Danio rerio tmem65 Transmembrane protein 65

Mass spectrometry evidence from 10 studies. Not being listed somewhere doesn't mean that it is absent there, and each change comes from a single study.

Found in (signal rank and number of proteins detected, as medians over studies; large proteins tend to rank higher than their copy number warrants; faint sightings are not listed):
• retina [rank 260 of 1300 (1 study)]
• brain [rank 220 of 800 (1 study)]
• atrium [rank 2000 of 5300 (1 study)]
• PAC2 cells [rank 2200 of 6400 (1 study)]
• ventricle [rank 2000 of 5000 (1 study)]
• embryo [rank 2600 of 7700 (1 study)]
• larva [rank 2500 of 6000 (1 study)]
• eye [rank 1800 of 2700 (1 study)]
• sperm [rank 2600 of 4700 (1 study)]
• larval trunk [rank 2900 of 5700 (1 study)]
• liver [rank 3400 of 5200 (1 study)]